Bos taurus Cytochrome c oxidase assembly factor 3 homolog, mitochondrial (COA3)

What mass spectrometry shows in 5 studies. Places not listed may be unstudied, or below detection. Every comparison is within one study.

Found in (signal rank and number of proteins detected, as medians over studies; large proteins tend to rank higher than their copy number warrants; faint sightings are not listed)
testis  #2200 of 4400 (1 study)
kidney  #2400 of 5200 (1 study)
anterior pituitary  #2300 of 3800 (1 study)

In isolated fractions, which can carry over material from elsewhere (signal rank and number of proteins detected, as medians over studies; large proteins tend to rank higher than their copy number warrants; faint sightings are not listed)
heart, mitochondria  #180 of 3500 (1 study)

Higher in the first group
primary bovine myoblast lines derived from skeletal muscle and expanded in culture; conventional differentiation medium vs undifferentiated myoblasts in myoblast medium: 1.6x (n=2)